## Bacteroides thetaiotaomicron ATPase, ParA family (BT_4002)

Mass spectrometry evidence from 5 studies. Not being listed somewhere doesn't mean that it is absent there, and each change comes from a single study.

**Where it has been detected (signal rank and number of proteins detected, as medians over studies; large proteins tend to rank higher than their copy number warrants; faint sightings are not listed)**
- cultured cells (Bacteroides thetaiotaomicron with Agathobacter rectalis) [no. 650 of 2000 (1 study)]
- cultured cells [no. 710 of 1900 (4 studies, 520 to 970)]

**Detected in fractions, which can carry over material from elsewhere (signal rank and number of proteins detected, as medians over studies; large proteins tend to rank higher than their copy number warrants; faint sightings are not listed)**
- cultured cells, membranes [no. 780 of 3200 (1 study)]